**Solute carrier family 35 member G2 (Slc35g2) in Mus musculus [D3YVE8]**

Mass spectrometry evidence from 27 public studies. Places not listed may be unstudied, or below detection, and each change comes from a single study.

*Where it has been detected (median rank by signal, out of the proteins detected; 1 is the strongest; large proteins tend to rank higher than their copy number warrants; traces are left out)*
- pancreatic islets — rank 2100 of 5900 (5 studies, 1400 to 3600)
- hypothalamus — rank 2800 of 6300 (5 studies, 2000 to 3700)
- hippocampus — rank 3800 of 6800 (1 study)
- MIN6 cells — rank 4400 of 8300 (1 study)
- spinal cord — rank 4200 of 6900 (1 study)
- cortex — rank 4300 of 6700 (1 study)
- brain — rank 4400 of 6900 (11 studies, middle half 4100 to 4700)
- thalamus — rank 5200 of 8800 (1 study)

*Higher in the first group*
- 4 weeks vs 1 week of age — brain of C57BL/6J mice — 2.2x (n=9)

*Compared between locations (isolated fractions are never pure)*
- dorsal spinal cord vs dorsal root ganglia — Mus musculus — 6x higher (n=6)